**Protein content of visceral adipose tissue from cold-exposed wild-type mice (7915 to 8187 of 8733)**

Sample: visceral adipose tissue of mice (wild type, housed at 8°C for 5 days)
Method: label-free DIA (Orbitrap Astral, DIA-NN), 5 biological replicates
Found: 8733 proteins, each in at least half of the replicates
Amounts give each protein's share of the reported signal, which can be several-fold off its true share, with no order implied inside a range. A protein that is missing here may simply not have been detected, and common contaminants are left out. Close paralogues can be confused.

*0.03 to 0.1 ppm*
Abcc10 (ATP-binding cassette sub-family C member 10); Ackr3 (Atypical chemokine receptor 3); Acot6 (Acyl-coenzyme A thioesterase 6); Actmap (Actin maturation protease); Acvr1b (Activin receptor type-1B); Aff4 (AF4/FMR2 family member 4); Ag2 (Uncharacterized protein C11orf96 homolog); Ambra1 (Activating molecule in BECN1-regulated autophagy protein 1); Amer1 (APC membrane recruitment protein 1); Ankrd39 (Ankyrin repeat domain-containing protein 39).
Apcs (Serum amyloid P-component); Aplf (Aprataxin and PNK-like factor); Arhgap28 (Rho GTPase-activating protein 28); Arhgap39 (Rho GTPase-activating protein 39); Arhgap42 (Rho GTPase-activating protein 42); Ark2n (Protein ARK2N); Armcx1 (Armadillo repeat-containing X-linked protein 1); Arvcf (Splicing regulator ARVCF); Atg4a (Cysteine protease ATG4A); Atg4c (Cysteine protease ATG4C).
Atn1 (Atrophin-1); Atrip (ATR-interacting protein); Atrn (Attractin); B9d1 (B9 domain-containing protein 1); Bicra (BRD4-interacting chromatin-remodeling complex-associated protein); Bid (BH3-interacting domain death agonist); Borcs8 (BLOC-1-related complex subunit 8); Brd1 (Bromodomain-containing protein 1); Btbd9 (BTB/POZ domain-containing protein 9); Bud23 (18S rRNA (guanine-N(7))-methyltransferase).
C1qtnf2 (Complement C1q tumor necrosis factor-related protein 2); Ccdc117 (Coiled-coil domain-containing protein 117); Ccdc86 (Coiled-coil domain-containing protein 86); Cd79b (B-cell antigen receptor complex-associated protein beta chain); Cda (Cytidine deaminase); Cdh3 (Cadherin-3); Cdin1 (CDAN1-interacting nuclease 1); Cdk12 (Cyclin-dependent kinase 12); Cep170b (Centrosomal protein of 170 kDa protein B); Cerk (Ceramide kinase).
Cetn3 (Centrin-3); Cfap410 (Cilia- and flagella-associated protein 410); Cflar (CASP8 and FADD-like apoptosis regulator); Chrd (Chordin); Chst11 (Carbohydrate sulfotransferase 11); Clca3a1 (Calcium-activated chloride channel regulator 3A-1); Cldn15 (Claudin-15); Col16a1 (Collagen alpha-1(XVI) chain); Cptp (Ceramide-1-phosphate transfer protein); Crim1 (Cysteine-rich motor neuron 1 protein).
Cyp2a5 (Cytochrome P450 2A5); Cyth2 (Cytohesin-2); Dach1 (Dachshund homolog 1); Dagla (Diacylglycerol lipase-alpha); Dalrd3 (DALR anticodon-binding domain-containing protein 3); Dcaf10 (DDB1- and CUL4-associated factor 10); Dchs1 (Protocadherin-16); Dck (Deoxycytidine kinase); Dcp2 (m7GpppN-mRNA hydrolase); Ddx59 (Probable ATP-dependent RNA helicase DDX59).
Dennd2a (DENN domain-containing protein 2A); Dennd2d (DENN domain-containing protein 2D); Dhdds (Dehydrodolichyl diphosphate synthase complex subunit Dhdds); Dop1a (Protein DOP1A); Drosha (Ribonuclease 3); Dtx3 (Probable E3 ubiquitin-protein ligase DTX3); Dync2i1 (Cytoplasmic dynein 2 intermediate chain 1); Ecscr (Endothelial cell-specific chemotaxis regulator); Ednra (Endothelin-1 receptor); Ednrb (Endothelin receptor type B).
Efcab14 (EF-hand calcium-binding domain-containing protein 14); Enpp6 (Glycerophosphocholine cholinephosphodiesterase ENPP6); Eola1 (Protein EOLA1); Epsti1 (Epithelial-stromal interaction protein 1); Erf (ETS domain-containing transcription factor ERF); Fam118b (Protein FAM118B); Fam151a (Protein FAM151A); Fam171a2 (Protein FAM171A2); Fam174a (Membrane protein FAM174A); Fam193a (Protein FAM193A).
Fam76a (Protein FAM76A); Fat4 (Protocadherin Fat 4); Fbxo28 (F-box only protein 28); Fbxo36 (F-box only protein 36); Fcf1 (rRNA-processing protein FCF1 homolog); Fdxacb1 (Ferredoxin-fold anticodon-binding domain-containing protein 1 homolog); Fgr (Tyrosine-protein kinase Fgr); Fhip1a (FHF complex subunit HOOK-interacting protein 1A); Fhip2b (FHF complex subunit HOOK-interacting protein 2B); Foxp1 (Forkhead box protein P1).
Fpgs (Folylpolyglutamate synthase, mitochondrial); Galnt12 (Polypeptide N-acetylgalactosaminyltransferase 12); Galnt15 (Polypeptide N-acetylgalactosaminyltransferase 15); Gemin6 (Gem-associated protein 6); Ggta1 (N-acetyllactosaminide alpha-1,3-galactosyltransferase); Gins4 (DNA replication complex GINS protein SLD5); Gpn2 (GPN-loop GTPase 2); Gprc5c (G-protein coupled receptor family C group 5 member C); Haus8 (HAUS augmin-like complex subunit 8); Helz (Probable helicase with zinc finger domain).
Herpud1 (Homocysteine-responsive endoplasmic reticulum-resident ubiquitin-like domain member 1 protein); Hira (Protein HIRA); Hps4 (BLOC-3 complex member HPS4); Hsd17b2 (Estradiol 17-beta-dehydrogenase 2); Ift88 (Intraflagellar transport protein 88 homolog); Igf1 (Insulin-like growth factor 1); Il4r (Interleukin-4 receptor subunit alpha); Ilrun (Protein ILRUN); Ino80c (INO80 complex subunit C); Ints12 (Integrator complex subunit 12).
Itga8 (Integrin alpha-8); Itprip (Inositol 1,4,5-trisphosphate receptor-interacting protein); Itpripl1 (Inositol 1,4,5-trisphosphate receptor-interacting protein-like 1); Jade1 (Protein Jade-1); Jpt1 (Jupiter microtubule associated homolog 1); Kansl2 (KAT8 regulatory NSL complex subunit 2); Kiaa0232 (Uncharacterized protein KIAA0232); Kiaa0513 (Uncharacterized protein KIAA0513); Kif26a (Kinesin-like protein KIF26A); Klhl13 (Kelch-like protein 13).
Klhl24 (Kelch-like protein 24); L3mbtl3 (Lethal(3)malignant brain tumor-like protein 3); Leng9 (Leukocyte receptor cluster member 9); Lnx2 (Ligand of Numb protein X 2); Lrrc45 (Leucine-rich repeat-containing protein 45); Ly96 (Lymphocyte antigen 96); Lysmd3 (LysM and putative peptidoglycan-binding domain-containing protein 3); Mak16 (Protein MAK16 homolog); Mapk6 (Mitogen-activated protein kinase 6); Marco (Macrophage receptor MARCO).
Mark1 (Serine/threonine-protein kinase MARK1); Mark4 (MAP/microtubule affinity-regulating kinase 4); Med14 (Mediator of RNA polymerase II transcription subunit 14); Mga (MAX gene-associated protein); Mib2 (E3 ubiquitin-protein ligase MIB2); Mid1ip1 (Mid1-interacting protein 1); Milr1 (Allergin-1); Mlxip (MLX-interacting protein); Mob3b (MOB kinase activator 3B); Mphosph8 (M-phase phosphoprotein 8).
Mrgbp (MRG/MORF4L-binding protein); Myzap (Myocardial zonula adherens protein); Mzt2 (Mitotic-spindle organizing protein 2); Nacc2 (Nucleus accumbens-associated protein 2); Ncapd3 (Condensin-2 complex subunit D3); Neil2 (Endonuclease 8-like 2); Nfam1 (NFAT activation molecule 1); Nfkbib (NF-kappa-B inhibitor beta); Nfx1 (Transcriptional repressor NF-X1); Ngrn (Neugrin).
Noc3l (Nucleolar complex protein 3 homolog); Nostrin (Nostrin); Nsmce3 (Non-structural maintenance of chromosomes element 3 homolog); Ntn1 (Netrin-1); Nus1 (Dehydrodolichyl diphosphate synthase complex subunit Nus1); Ofd1 (Centriole and centriolar satellite protein OFD1); Orc2 (Origin recognition complex subunit 2); Parp2 (Poly [ADP-ribose] polymerase 2); Pbx1 (Pre-B-cell leukemia transcription factor 1); Pcdh12 (Protocadherin-12).
Pdcd2l (Programmed cell death protein 2-like); Pdzd11 (PDZ domain-containing protein 11); Per1 (Period circadian protein homolog 1); Phf23 (PHD finger protein 23); Phlpp2 (PH domain leucine-rich repeat-containing protein phosphatase 2); Pick1 (PRKCA-binding protein); Pja1 (E3 ubiquitin-protein ligase Praja-1); Plcxd3 (PI-PLC X domain-containing protein 3); Plekha6 (Pleckstrin homology domain-containing family A member 6); Plxnc1 (Plexin-C1).
Polr1e (DNA-directed RNA polymerase I subunit RPA49); Pop7 (Ribonuclease P protein subunit p20); Ppp2r3d (Serine/threonine-protein phosphatase 2A regulatory subunit B'' subunit delta); Ppp4r4 (Serine/threonine-protein phosphatase 4 regulatory subunit 4); Prpf18 (Pre-mRNA-splicing factor 18); Ptov1 (Prostate tumor-overexpressed gene 1 protein homolog); Ptp4a3 (Protein tyrosine phosphatase type IVA 3); Pus7l (Pseudouridylate synthase PUS7L); Q8R3Y5 (Uncharacterized protein C19orf47 homolog); Ranbp17 (Ran-binding protein 17).
Rassf4 (Ras association domain-containing protein 4); Rb1 (Retinoblastoma-associated protein); Rbm43 (RNA-binding protein 43); Rce1 (CAAX prenyl protease 2); Rin1 (Ras and Rab interactor 1); Rnf149 (E3 ubiquitin-protein ligase RNF149); Rnf187 (E3 ubiquitin-protein ligase RNF187); Robo1 (Roundabout homolog 1); Rpgr (X-linked retinitis pigmentosa GTPase regulator); Rps19bp1 (Active regulator of SIRT1).
Rpusd2 (Pseudouridylate synthase RPUSD2); Rsrc1 (Serine/Arginine-related protein 53); Rxrg (Retinoic acid receptor RXR-gamma); Rxylt1 (Ribitol-5-phosphate xylosyltransferase 1); S1pr2 (Sphingosine 1-phosphate receptor 2); Sacs (Sacsin); Samd1 (Sterile alpha motif domain-containing protein 1); Sdk1 (Protein sidekick-1); Sdr42e1 (Short-chain dehydrogenase/reductase family 42E member 1); Sec16b (Protein transport protein Sec16B).
Sec31b (Protein transport protein Sec31B); Sema6d (Semaphorin-6D); Septin3 (Neuronal-specific septin-3); Setmar (Histone-lysine N-methyltransferase SETMAR); Sgf29 (SAGA-associated factor 29); Shprh (E3 ubiquitin-protein ligase SHPRH); Sipa1l3 (Signal-induced proliferation-associated 1-like protein 3); Slamf7 (SLAM family member 7); Slc15a3 (Solute carrier family 15 member 3); Slc16a3 (Monocarboxylate transporter 4).
Slc20a1 (Sodium-dependent phosphate transporter 1); Slc25a21 (Mitochondrial 2-oxodicarboxylate carrier); Slc38a9 (Neutral amino acid transporter 9); Slc46a1 (Proton-coupled folate transporter); Slc5a6 (Sodium-dependent multivitamin transporter); Slc7a7 (Y+L amino acid transporter 1); Slc9b2 (Sodium/hydrogen exchanger 9B2); Slco3a1 (Solute carrier organic anion transporter family member 3A1); Slu7 (Pre-mRNA-splicing factor SLU7); Smarcad1 (SWI/SNF-related matrix-associated actin-dependent regulator of chromatin subfamily A containing DEAD/H box 1).
Smc6 (Structural maintenance of chromosomes protein 6); Smyd4 (Protein-lysine N-methyltransferase SMYD4); Snx19 (Sorting nexin-19); Sp1 (Transcription factor Sp1); Sphk1 (Sphingosine kinase 1); Spry4 (Protein sprouty homolog 4); Ssbp2 (Single-stranded DNA-binding protein 2); Ssh2 (Protein phosphatase Slingshot homolog 2); St3gal2 (CMP-N-acetylneuraminate-beta-galactosamide-alpha-2,3-sialyltransferase 2); Strip2 (Striatin-interacting proteins 2).
Tab2 (TGF-beta-activated kinase 1 and MAP3K7-binding protein 2); Taf5l (TAF5-like RNA polymerase II p300/CBP-associated factor-associated factor 65 kDa subunit 5L); Taf6l (TAF6-like RNA polymerase II p300/CBP-associated factor-associated factor 65 kDa subunit 6L); Taf9b (Transcription initiation factor TFIID subunit 9B); Tarbp1 (tRNA (guanosine(18)-2'-O)-methyltransferase TARBP1); Tbc1d12 (TBC1 domain family member 12); Tcf4 (Transcription factor 4); Tcim (Transcriptional and immune response regulator); Thsd4 (Thrombospondin type-1 domain-containing protein 4); Tiam1 (Rho guanine nucleotide exchange factor TIAM1).
Tmco4 (Transmembrane and coiled-coil domain-containing protein 4); Tmem127 (Transmembrane protein 127); Tmem128 (Transmembrane protein 128); Tmem263 (Transmembrane protein 263); Tmtc4 (Protein O-mannosyl-transferase TMTC4); Tnfrsf1a (Tumor necrosis factor receptor superfamily member 1A); Tomm5 (Mitochondrial import receptor subunit TOM5 homolog); Tpbgl (Trophoblast glycoprotein-like); Trim41 (E3 ubiquitin-protein ligase TRIM41); Trim68 (E3 ubiquitin-protein ligase TRIM68).
Trmt44 (Probable tRNA (uracil-O(2)-)-methyltransferase); Trnau1ap (tRNA selenocysteine 1-associated protein 1); Trpv4 (Transient receptor potential cation channel subfamily V member 4); Ttc32 (Tetratricopeptide repeat protein 32); Tymp (Thymidine phosphorylase); Ube2s (Ubiquitin-conjugating enzyme E2 S); Ubn1 (Ubinuclein-1); Unc5a (Netrin receptor UNC5A); Usb1 (U6 snRNA phosphodiesterase 1); Usp6nl (USP6 N-terminal-like protein).
Vit (Vitrin); Vsig8 (V-set and immunoglobulin domain-containing protein 8); Wac (WW domain-containing adapter protein with coiled-coil); Whr1 (Winged helix repair factor 1); Yju2 (Splicing factor YJU2); Zbtb7a (Zinc finger and BTB domain-containing protein 7A); Zfp91 (E3 ubiquitin-protein ligase ZFP91); Zfyve28 (Lateral signaling target protein 2 homolog); Znf106 (Zinc finger protein 106); Znf148 (Zinc finger protein 148).
Znf277 (Zinc finger protein 277); Znf346 (Zinc finger protein 346); Znf703 (Zinc finger protein 703).